== psmd13 – 26S proteasome non-ATPase regulatory subunit 13 in Danio rerio ==

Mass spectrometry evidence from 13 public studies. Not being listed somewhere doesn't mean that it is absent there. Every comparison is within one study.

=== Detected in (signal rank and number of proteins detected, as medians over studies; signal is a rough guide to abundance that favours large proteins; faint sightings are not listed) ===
* PAC2 cells: no. 410 of 6400 (1 study)
* sperm: no. 390 of 4700 (1 study)
* testis: no. 260 of 1100 (1 study)
* atrium: no. 760 of 5300 (1 study)
* ventricle: no. 750 of 5000 (1 study)
* gastrointestinal tract: no. 460 of 1700 (1 study)
* liver: no. 880 of 5200 (1 study)
* embryo: no. 660 of 2700 (2 studies, 600 to 720)
* endothelial cells: no. 620 of 2000 (1 study)
* larval trunk: no. 1200 of 5700 (1 study)
* eye: no. 850 of 2700 (1 study)
* larva: no. 670 of 1300 (1 study)

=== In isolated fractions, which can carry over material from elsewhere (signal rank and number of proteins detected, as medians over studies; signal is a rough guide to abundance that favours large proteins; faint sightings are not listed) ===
* lens, cortex: no. 410 of 1600 (1 study)